**Zymomonas mobilis ZMO1205, Uncharacterized protein**

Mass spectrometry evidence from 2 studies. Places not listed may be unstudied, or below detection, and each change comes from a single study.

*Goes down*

  oxygen exposure for 120 min vs anaerobic time zero [Zymomonas mobilis ZM4 cultures in minimal glucose medium]: 1.8-fold (n=3)
  ammonium-limited shift to N2 fixation (2 h) vs ammonium-replete control at 2 h [anaerobic minimal-medium cultures of Zymomonas mobilis ZM4 grown on glucose]: 2.1-fold (n=2)
  6 h vs first sample during ammonium-limited shift to N2 fixation [anaerobic minimal-medium cultures of Zymomonas mobilis ZM4 grown on glucose]: 2.6-fold (n=3)